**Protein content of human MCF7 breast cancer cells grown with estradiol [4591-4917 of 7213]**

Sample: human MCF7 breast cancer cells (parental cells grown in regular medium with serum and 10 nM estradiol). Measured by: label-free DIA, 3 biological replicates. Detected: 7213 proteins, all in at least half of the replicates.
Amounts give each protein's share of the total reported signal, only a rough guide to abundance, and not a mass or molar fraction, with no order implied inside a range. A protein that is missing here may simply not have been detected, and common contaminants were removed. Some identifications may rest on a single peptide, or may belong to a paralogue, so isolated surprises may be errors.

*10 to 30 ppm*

| gene | accession | protein name |
| --- | --- | --- |
| A0A2R8Y3M9 | A0A2R8Y3M9 | Group XIIA secretory phospholipase A2 |
| AAMDC | Q9H7C9 | Mth938 domain-containing protein |
| ABT1 | Q9ULW3 | Activator of basal transcription 1 |
| ACYP2 | P14621 | Acylphosphatase-2 |
| AFF1 | P51825 | AF4/FMR2 family member 1 |
| AGAP3 | Q96P47 | Arf-GAP with GTPase, ANK repeat and PH domain-containing protein 3 |
| AGPAT3 | Q9NRZ7 | 1-acyl-sn-glycerol-3-phosphate acyltransferase gamma |
| AIFM2 | Q9BRQ8 | Ferroptosis suppressor protein 1 |
| AKAP11 | Q9UKA4 | A-kinase anchor protein 11 |
| AKTIP | Q9H8T0 | AKT-interacting protein |
| ALG1 | Q9BT22 | Chitobiosyldiphosphodolichol beta-mannosyltransferase |
| ALG8 | Q9BVK2 | Dolichyl pyrophosphate Glc1Man9GlcNAc2 alpha-1,3-glucosyltransferase |
| AP4B1 | Q9Y6B7 | AP-4 complex subunit beta-1 |
| APOL2 | Q9BQE5 | Apolipoprotein L2 |
| ARFGEF1 | Q9Y6D6 | Brefeldin A-inhibited guanine nucleotide-exchange protein 1 |
| ARHGAP8 | P85298 | Rho GTPase-activating protein 8 |
| ARIH2 | O95376 | E3 ubiquitin-protein ligase ARIH2 |
| ARMC9 | Q7Z3E5 | LisH domain-containing protein ARMC9 |
| ARNT | P27540 | Aryl hydrocarbon receptor nuclear translocator |
| ATG12 | O94817 | Ubiquitin-like protein ATG12 |
| ATOX1 | O00244 | Copper transport protein ATOX1 |
| ATP2A3 | Q93084 | Sarcoplasmic/endoplasmic reticulum calcium ATPase 3 |
| AVEN | Q9NQS1 | Cell death regulator Aven |
| BCKDHB | P21953 | 2-oxoisovalerate dehydrogenase subunit beta, mitochondrial |
| BET1L | Q9NYM9 | BET1-like protein |
| BICD2 | Q8TD16 | Protein bicaudal D homolog 2 |
| BLTP2 | Q14667 | Bridge-like lipid transfer protein family member 2 |
| BORCS5 | Q969J3 | BLOC-1-related complex subunit 5 |
| BRAP | Q7Z569 | BRCA1-associated protein |
| BRD7 | Q9NPI1 | Bromodomain-containing protein 7 |
| BUD13 | Q9BRD0 | BUD13 homolog |
| C15orf38-AP3S2 | A0A0A6YYH1 | Protein C15orf38-AP3S2 |
| C1D | Q13901 | Nuclear nucleic acid-binding protein C1D |
| C2CD5 | Q86YS7 | C2 domain-containing protein 5 |
| C4A | P0C0L4 | Complement C4-A |
| C5orf22 | Q49AR2 | UPF0489 protein C5orf22 |
| CALCOCO2 | Q13137 | Calcium-binding and coiled-coil domain-containing protein 2 |
| CAMK2D | Q13557 | Calcium/calmodulin-dependent protein kinase type II subunit delta |
| CASC3 | O15234 | Protein CASC3 |
| CASP2 | P42575 | Caspase-2 |
| CCDC85B | Q15834 | Coiled-coil domain-containing protein 85B |
| CCDC97 | Q96F63 | Coiled-coil domain-containing protein 97 |
| CCNY | Q8ND76 | Cyclin-Y |
| CDC26 | Q8NHZ8 | Anaphase-promoting complex subunit CDC26 |
| CEBPB | P17676 | CCAAT/enhancer-binding protein beta |
| CERS5 | Q8N5B7 | Ceramide synthase 5 |
| CHAC2 | Q8WUX2 | Glutathione-specific gamma-glutamylcyclotransferase 2 |
| CHCHD6 | Q9BRQ6 | MICOS complex subunit MIC25 |
| CHEK2 | O96017 | Serine/threonine-protein kinase Chk2 |
| CHM | P24386 | Rab proteins geranylgeranyltransferase component A 1 |
| CHTF18 | Q8WVB6 | Chromosome transmission fidelity protein 18 homolog |
| CKS2 | P33552 | Cyclin-dependent kinases regulatory subunit 2 |
| COMMD3 | Q9UBI1 | COMM domain-containing protein 3 |
| CPPED1 | Q9BRF8 | Serine/threonine-protein phosphatase CPPED1 |
| CRTAP | O75718 | Cartilage-associated protein |
| CRTC2 | Q53ET0 | CREB-regulated transcription coactivator 2 |
| CRYZL1 | O95825 | Quinone oxidoreductase-like protein 1 |
| CT83 | Q5H943 | Kita-kyushu lung cancer antigen 1 |
| CYBA | P13498 | Cytochrome b-245 light chain |
| CYSTM1 | Q9H1C7 | Cysteine-rich and transmembrane domain-containing protein 1 |
| DAP | P51397 | Death-associated protein 1 |
| DBN1 | Q16643 | Drebrin |
| DCP2 | Q8IU60 | m7GpppN-mRNA hydrolase |
| DDX19B | Q9UMR2 | ATP-dependent RNA helicase DDX19B |
| DEGS1 | O15121 | Sphingolipid delta(4)-desaturase DES1 |
| DGKZ | Q13574 | Diacylglycerol kinase zeta |
| DHX35 | Q9H5Z1 | Probable ATP-dependent RNA helicase DHX35 |
| DROSHA | Q9NRR4 | Ribonuclease 3 |
| DSN1 | Q9H410 | Kinetochore-associated protein DSN1 homolog |
| DYNC2I2 | Q96EX3 | Cytoplasmic dynein 2 intermediate chain 2 |
| EHBP1L1 | Q8N3D4 | EH domain-binding protein 1-like protein 1 |
| ENOSF1 | Q7L5Y1 | Mitochondrial enolase superfamily member 1 |
| EPB41L1 | Q9H4G0 | Band 4.1-like protein 1 |
| EPHA4 | P54764 | Ephrin type-A receptor 4 |
| EPHB3 | P54753 | Ephrin type-B receptor 3 |
| EXOC6 | Q8TAG9 | Exocyst complex component 6 |
| FAM20B | O75063 | Glycosaminoglycan xylosylkinase |
| FAM32A | Q9Y421 | Protein FAM32A |
| FBXO21 | O94952 | F-box only protein 21 |
| FBXO4 | Q9UKT5 | F-box only protein 4 |
| FNTB | P49356 | Protein farnesyltransferase subunit beta |
| FOXRED1 | Q96CU9 | FAD-dependent oxidoreductase domain-containing protein 1 |
| FREM2 | Q5SZK8 | FRAS1-related extracellular matrix protein 2 |
| FSAF1 | Q8NDD1 | 40S small subunit processome assembly factor 1 |
| GBP2 | P32456 | Guanylate-binding protein 2 |
| GDAP1 | Q8TB36 | Ganglioside-induced differentiation-associated protein 1 |
| GDPD3 | Q7L5L3 | Lysophospholipase D GDPD3 |
| GGCX | P38435 | Vitamin K-dependent gamma-carboxylase |
| GLCE | O94923 | D-glucuronyl C5-epimerase |
| GLE1 | Q53GS7 | mRNA export factor GLE1 |
| GLMN | Q92990 | Glomulin |
| GLRX5 | Q86SX6 | Glutaredoxin-related protein 5, mitochondrial |
| GNPTG | Q9UJJ9 | N-acetylglucosamine-1-phosphotransferase subunit gamma |
| GOLGA1 | Q92805 | Golgin subfamily A member 1 |
| GOLGA7 | Q7Z5G4 | Golgin subfamily A member 7 |
| GPC6 | Q9Y625 | Glypican-6 |
| GPN3 | Q9UHW5 | GPN-loop GTPase 3 |
| GPR107 | Q5VW38 | Protein GPR107 |
| GSTT1 | P30711 | Glutathione S-transferase theta-1 |
| GTF2H4 | Q92759 | General transcription factor IIH subunit 4 |
| GTPBP6 | O43824 | Putative GTP-binding protein 6 |
| HACL1 | Q9UJ83 | 2-hydroxyacyl-CoA lyase 1 |
| HAUS5 | O94927 | HAUS augmin-like complex subunit 5 |
| HDAC6 | Q9UBN7 | Protein deacetylase HDAC6 |
| HDDC3 | Q8N4P3 | Guanosine-3',5'-bis(diphosphate) 3'-pyrophosphohydrolase MESH1 |
| HELZ2 | Q9BYK8 | 3'-5' exoribonuclease HELZ2 |
| HMGN2 | P05204 | Non-histone chromosomal protein HMG-17 |
| HOOK3 | Q86VS8 | Protein Hook homolog 3 |
| IMPACT | Q9P2X3 | Protein IMPACT |
| INIP | Q9NRY2 | SOSS complex subunit C |
| INTS12 | Q96CB8 | Integrator complex subunit 12 |
| ISG20L2 | Q9H9L3 | Interferon-stimulated 20 kDa exonuclease-like 2 |
| ITGB4 | P16144 | Integrin beta-4 |
| KATNA1 | O75449 | Katanin p60 ATPase-containing subunit A1 |
| KCTD5 | Q9NXV2 | BTB/POZ domain-containing protein KCTD5 |
| KIF3B | O15066 | Kinesin-like protein KIF3B |
| KNTC1 | P50748 | Kinetochore-associated protein 1 |
| KTI12 | Q96EK9 | Protein KTI12 homolog |
| LDB1 | Q86U70 | LIM domain-binding protein 1 |
| LENG1 | Q96BZ8 | Leukocyte receptor cluster member 1 |
| LGALS8 | F6V2D4 | Galectin |
| LGMN | Q99538 | Legumain |
| LHPP | Q9H008 | Phospholysine phosphohistidine inorganic pyrophosphate phosphatase |
| LRRC8A | Q8IWT6 | Volume-regulated anion channel subunit LRRC8A |
| LSM1 | O15116 | U6 snRNA-associated Sm-like protein LSm1 |
| LSM3 | P62310 | U6 snRNA-associated Sm-like protein LSm3 |
| LTN1 | O94822 | E3 ubiquitin-protein ligase listerin |
| MAP4K4 | O95819 | Mitogen-activated protein kinase kinase kinase kinase 4 |
| MAP4K5 | Q9Y4K4 | Mitogen-activated protein kinase kinase kinase kinase 5 |
| MAPK8 | P45983 | Mitogen-activated protein kinase 8 |
| MARS2 | Q96GW9 | Methionine--tRNA ligase, mitochondrial |
| MASTL | Q96GX5 | Serine/threonine-protein kinase greatwall |
| MED16 | Q9Y2X0 | Mediator of RNA polymerase II transcription subunit 16 |
| MED18 | Q9BUE0 | Mediator of RNA polymerase II transcription subunit 18 |
| MED19 | A0JLT2 | Mediator of RNA polymerase II transcription subunit 19 |
| MED31 | Q9Y3C7 | Mediator of RNA polymerase II transcription subunit 31 |
| MEN1 | A0A5F9ZHS3 | Menin |
| METTL14 | Q9HCE5 | N(6)-adenosine-methyltransferase non-catalytic subunit METTL14 |
| MICOS10 | Q5TGZ0 | MICOS complex subunit MIC10 |
| MICU1 | Q9BPX6 | Calcium uptake protein 1, mitochondrial |
| MIEN1 | Q9BRT3 | Migration and invasion enhancer 1 |
| MIS18A | Q9NYP9 | Protein Mis18-alpha |
| MKLN1 | Q9UL63 | Muskelin |
| MLST8 | Q9BVC4 | Target of rapamycin complex subunit LST8 |
| MOB2 | Q70IA6 | MOB kinase activator 2 |
| MON1B | Q7L1V2 | Vacuolar fusion protein MON1 homolog B |
| MOSPD2 | Q8NHP6 | Motile sperm domain-containing protein 2 |
| MPHOSPH8 | Q99549 | M-phase phosphoprotein 8 |
| MRNIP | Q6NTE8 | MRN complex-interacting protein |
| MSH3 | P20585 | DNA mismatch repair protein Msh3 |
| MSRA | Q9UJ68 | Mitochondrial peptide methionine sulfoxide reductase |
| MT-CO3 | P00414 | Cytochrome c oxidase subunit 3 |
| MT-ND6 | P03923 | NADH-ubiquinone oxidoreductase chain 6 |
| MTMR1 | Q13613 | Phosphatidylinositol-3-phosphate phosphatase MTMR1 |
| MTMR4 | Q9NYA4 | Phosphatidylinositol-3,5-bisphosphate 3-phosphatase MTMR4 |
| MYL6B | P14649 | Myosin light chain 6B |
| MYO1E | Q12965 | Unconventional myosin-Ie |
| NAAA | Q02083 | N-acylethanolamine-hydrolyzing acid amidase |
| NAGA | P17050 | Alpha-N-acetylgalactosaminidase |
| NBAS | A2RRP1 | NBAS subunit of NRZ tethering complex |
| NBEAL2 | Q6ZNJ1 | Neurobeachin-like protein 2 |
| NDUFAF1 | Q9Y375 | Complex I intermediate-associated protein 30, mitochondrial |
| NEB | P20929 | Nebulin |
| NECTIN1 | Q15223 | Nectin-1 |
| NEDD8-MDP1 | E9PL57 | NEDD8-MDP1 readthrough |
| NEIL2 | Q969S2 | Endonuclease 8-like 2 |
| NF2 | P35240 | Merlin |
| NFX1 | Q12986 | Transcriptional repressor NF-X1 |
| NKAP | Q8N5F7 | NF-kappa-B-activating protein |
| NKIRAS2 | Q9NYR9 | NF-kappa-B inhibitor-interacting Ras-like protein 2 |
| NOL7 | Q9UMY1 | U3 small nucleolar RNA-associated protein NOL7 |
| NTAQ1 | Q96HA8 | Protein N-terminal glutamine amidohydrolase |
| NUDT12 | Q9BQG2 | NAD-capped RNA hydrolase NUDT12 |
| NUDT15 | Q9NV35 | Nucleotide triphosphate diphosphatase NUDT15 |
| NXT1 | Q9UKK6 | NTF2-related export protein 1 |
| OCIAD2 | Q56VL3 | OCIA domain-containing protein 2 |
| ORMDL2 | Q53FV1 | ORM1-like protein 2 |
| OTUD5 | Q96G74 | OTU domain-containing protein 5 |
| PACS1 | Q6VY07 | Phosphofurin acidic cluster sorting protein 1 |
| PACSIN1 | Q9BY11 | Protein kinase C and casein kinase substrate in neurons protein 1 |
| PANK4 | Q9NVE7 | 4'-phosphopantetheine phosphatase |
| PARS2 | Q7L3T8 | Probable proline--tRNA ligase, mitochondrial |
| PCDH11X/PCDH11Y | Q9BZA7 | Protocadherin-11 X-linked |
| PDCL | Q13371 | Phosducin-like protein |
| PDK2 | Q15119 | [Pyruvate dehydrogenase (acetyl-transferring)] kinase isozyme 2, mitochondrial |
| PDSS2 | Q86YH6 | All trans-polyprenyl-diphosphate synthase PDSS2 |
| PEDS1 | A5PLL7 | Plasmanylethanolamine desaturase 1 |
| PEG10 | Q86TG7 | Retrotransposon-derived protein PEG10 |
| PHF3 | Q92576 | PHD finger protein 3 |
| PHKA2 | P46019 | Phosphorylase b kinase regulatory subunit alpha, liver isoform |
| PICK1 | Q9NRD5 | PRKCA-binding protein |
| PIK3CB | P42338 | Phosphatidylinositol 4,5-bisphosphate 3-kinase catalytic subunit beta isoform |
| PIK3R1 | P27986 | Phosphatidylinositol 3-kinase regulatory subunit alpha |
| PINX1 | Q96BK5 | PIN2/TERF1-interacting telomerase inhibitor 1 |
| PIP5K1A | A6PW57 | Phosphatidylinositol 4-phosphate 5-kinase type-1 alpha |
| PKNOX1 | P55347 | Homeobox protein PKNOX1 |
| PLEKHG3 | A1L390 | Pleckstrin homology domain-containing family G member 3 |
| PLGRKT | Q9HBL7 | Plasminogen receptor (KT) |
| POGLUT3 | Q7Z4H8 | Protein O-glucosyltransferase 3 |
| PPHLN1 | Q8NEY8 | Periphilin-1 |
| PPP1R13B | Q96KQ4 | Apoptosis-stimulating of p53 protein 1 |
| PPP2CB | P62714 | Serine/threonine-protein phosphatase 2A catalytic subunit beta isoform |
| PPT2 | A0A0G2JH76 | HCG1999928, isoform CRA_a |
| PRELID1 | Q9Y255 | PRELI domain-containing protein 1, mitochondrial |
| PROSER1 | Q86XN7 | Proline and serine-rich protein 1 |
| PRXL2B | Q8TBF2 | Prostamide/prostaglandin F synthase |
| PSMB10 | P40306 | Proteasome subunit beta type-10 |
| PTK7 | Q13308 | Inactive tyrosine-protein kinase 7 |
| PTPRK | E9PGC5 | Receptor-type tyrosine-protein phosphatase kappa |
| PTTG1IP | P53801 | Pituitary tumor-transforming gene 1 protein-interacting protein |
| PYGO2 | Q9BRQ0 | Pygopus homolog 2 |
| RAB33B | Q9H082 | Ras-related protein Rab-33B |
| RAB4B | P61018 | Ras-related protein Rab-4B |
| RAI14 | Q9P0K7 | Ankycorbin |
| RALGAPB | Q86X10 | Ral GTPase-activating protein subunit beta |
| RBBP8NL | Q8NC74 | RBBP8 N-terminal-like protein |
| RBFA | Q8N0V3 | Putative ribosome-binding factor A, mitochondrial |
| RBM45 | Q8IUH3 | RNA-binding protein 45 |
| RFT1 | Q96AA3 | Man(5)GlcNAc(2)-PP-dolichol translocation protein RFT1 |
| RGPD8 | O14715 | RANBP2-like and GRIP domain-containing protein 8 |
| RILPL1 | Q5EBL4 | RILP-like protein 1 |
| RIOK2 | Q9BVS4 | Serine/threonine-protein kinase RIO2 |
| RNF169 | Q8NCN4 | E3 ubiquitin-protein ligase RNF169 |
| RPAIN | Q86UA6 | RPA-interacting protein |
| RPL37 | P61927 | Large ribosomal subunit protein eL37 |
| RTL8C | A6ZKI3 | Retrotransposon Gag-like protein 8C |
| RUSC1 | Q9BVN2 | AP-4 complex accessory subunit RUSC1 |
| SCD5 | Q86SK9 | Stearoyl-CoA desaturase 5 |
| SDE2 | Q6IQ49 | Splicing regulator SDE2 |
| SDHC | Q99643 | Succinate dehydrogenase cytochrome b560 subunit, mitochondrial |
| SDK1 | Q7Z5N4 | Protein sidekick-1 |
| SECISBP2L | Q93073 | Selenocysteine insertion sequence-binding protein 2-like |
| SH3GLB1 | Q9Y371 | Endophilin-B1 |
| SIRT2 | Q8IXJ6 | NAD-dependent protein deacetylase sirtuin-2 |
| SLC25A40 | Q8TBP6 | Mitochondrial glutathione transporter SLC25A40 |
| SLC33A1 | O00400 | Acetyl-coenzyme A transporter 1 |
| SLC35F6 | Q8N357 | Solute carrier family 35 member F6 |
| SLC37A4 | O43826 | Glucose-6-phosphate exchanger SLC37A4 |
| SLC39A10 | Q9ULF5 | Zinc transporter ZIP10 |
| SLC44A1 | Q8WWI5 | Choline transporter-like protein 1 |
| SLC67A1 | Q96BI1 | Solute carrier family 67 member A1 |
| SMG1 | Q96Q15 | Serine/threonine-protein kinase SMG1 |
| SMG5 | Q9UPR3 | Nonsense-mediated mRNA decay factor SMG5 |
| SMG7 | Q92540 | Nonsense-mediated mRNA decay factor SMG7 |
| SMIM12 | Q96EX1 | Small integral membrane protein 12 |
| SMTN | P53814 | Smoothelin |
| SNX15 | Q9NRS6 | Sorting nexin-15 |
| SNX9 | Q9Y5X1 | Sorting nexin-9 |
| SP1 | P08047 | Transcription factor Sp1 |
| SPAG5 | Q96R06 | Sperm-associated antigen 5 |
| SPECC1 | Q5M775 | Cytospin-B |
| SSBP3 | Q9BWW4 | Single-stranded DNA-binding protein 3 |
| STAT2 | P52630 | Signal transducer and activator of transcription 2 |
| STEAP3 | Q658P3 | Metalloreductase STEAP3 |
| STIM1 | Q13586 | Stromal interaction molecule 1 |
| STX8 | Q9UNK0 | Syntaxin-8 |
| SUGP2 | Q8IX01 | SURP and G-patch domain-containing protein 2 |
| SULF2 | Q8IWU5 | Extracellular sulfatase Sulf-2 |
| SULT1A1 | P50225 | Sulfotransferase 1A1 |
| SULT1A3/SULT1A4 | P0DMM9 | Sulfotransferase 1A3 |
| SVIL | O95425 | Supervillin |
| SVIP | Q8NHG7 | Small VCP/p97-interacting protein |
| SYNRG | Q9UMZ2 | Synergin gamma |
| TACC1 | O75410 | Transforming acidic coiled-coil-containing protein 1 |
| TADA3 | O75528 | Transcriptional adapter 3 |
| TAF1 | P21675 | Transcription initiation factor TFIID subunit 1 |
| TAF8 | Q7Z7C8 | Transcription initiation factor TFIID subunit 8 |
| TAOK2 | Q9UL54 | Serine/threonine-protein kinase TAO2 |
| TBL1X | A0A2R8YFW3 | F-box-like/WD repeat-containing protein TBL1X |
| TCTN3 | Q6NUS6 | Tectonic-3 |
| TDP1 | Q9NUW8 | Tyrosyl-DNA phosphodiesterase 1 |
| TEAD1 | P28347 | Transcriptional enhancer factor TEF-1 |
| THADA | Q6YHU6 | tRNA (32-2'-O)-methyltransferase regulator THADA |
| TIPIN | Q9BVW5 | TIMELESS-interacting protein |
| TMED8 | Q6PL24 | Protein TMED8 |
| TMEM120A | Q9BXJ8 | Transmembrane protein 120A |
| TMEM128 | Q5BJH2 | Transmembrane protein 128 |
| TMEM167B | Q9NRX6 | Protein kish-B |
| TMEM209 | Q96SK2 | Transmembrane protein 209 |
| TMEM230 | Q96A57 | Transmembrane protein 230 |
| TMEM259 | Q4ZIN3 | Membralin |
| TMEM41A | Q96HV5 | Transmembrane protein 41A |
| TMEM63B | Q5T3F8 | Mechanosensitive cation channel TMEM63B |
| TNFRSF10A | O00220 | Tumor necrosis factor receptor superfamily member 10A |
| TOB1 | P50616 | Protein Tob1 |
| TOR1B | O14657 | Torsin-1B |
| TPP1 | O14773 | Tripeptidyl-peptidase 1 |
| TPRG1L | Q5T0D9 | Tumor protein p63-regulated gene 1-like protein |
| TPRN | Q4KMQ1 | Taperin |
| TRAF6 | Q9Y4K3 | TNF receptor-associated factor 6 |
| TRAM1 | Q15629 | Translocating chain-associated membrane protein 1 |
| TRAPPC2/TRAPPC2B | P0DI81 | Trafficking protein particle complex subunit 2 |
| TRAPPC9 | Q96Q05 | Trafficking protein particle complex subunit 9 |
| TRIM27 | P14373 | Zinc finger protein RFP |
| TRIO | O75962 | Triple functional domain protein |
| TRPM4 | Q8TD43 | Transient receptor potential cation channel subfamily M member 4 |
| TSPAN14 | Q8NG11 | Tetraspanin-14 |
| TTK | P33981 | Dual specificity protein kinase TTK |
| TUT7 | Q5VYS8 | Terminal uridylyltransferase 7 |
| UBE2D3 | P61077 | Ubiquitin-conjugating enzyme E2 D3 |
| UBE2E2 | Q96LR5 | Ubiquitin-conjugating enzyme E2 E2 |
| UBE4B | O95155 | Ubiquitin conjugation factor E4 B |
| UBIAD1 | Q9Y5Z9 | UbiA prenyltransferase domain-containing protein 1 |
| UBN2 | Q6ZU65 | Ubinuclein-2 |
| UNC93B1 | Q9H1C4 | Protein unc-93 homolog B1 |
| UQCR11 | O14957 | Cytochrome b-c1 complex subunit 10 |
| USP16 | Q9Y5T5 | Ubiquitin carboxyl-terminal hydrolase 16 |
| USP28 | Q96RU2 | Ubiquitin carboxyl-terminal hydrolase 28 |
| UTP11 | Q9Y3A2 | Probable U3 small nucleolar RNA-associated protein 11 |
| VASN | Q6EMK4 | Vasorin |
| VEZF1 | Q14119 | Vascular endothelial zinc finger 1 |
| VMA22 | Q96NT0 | Vacuolar ATPase assembly protein VMA22 |
| VPS13C | Q709C8 | Intermembrane lipid transfer protein VPS13C |
| VPS52 | Q8N1B4 | Vacuolar protein sorting-associated protein 52 homolog |
| WDR37 | Q9Y2I8 | WD repeat-containing protein 37 |
| WDR41 | Q9HAD4 | WD repeat-containing protein 41 |
| WDR48 | Q8TAF3 | WD repeat-containing protein 48 |
| XPO6 | Q96QU8 | Exportin-6 |
| XXYLT1 | Q8NBI6 | Xyloside xylosyltransferase 1 |
| YIPF5 | Q969M3 | Protein YIPF5 |
| ZC3H7A | Q8IWR0 | Zinc finger CCCH domain-containing protein 7A |
| ZFAND2B | Q8WV99 | AN1-type zinc finger protein 2B |
| ZNF24 | P17028 | Zinc finger protein 24 |
| ZNF316 | A6NFI3 | Zinc finger protein 316 |
| ZNF579 | Q8NAF0 | Zinc finger protein 579 |
| ZWILCH | Q9H900 | Protein zwilch homolog |
| ZZEF1 | O43149 | Zinc finger ZZ-type and EF-hand domain-containing protein 1 |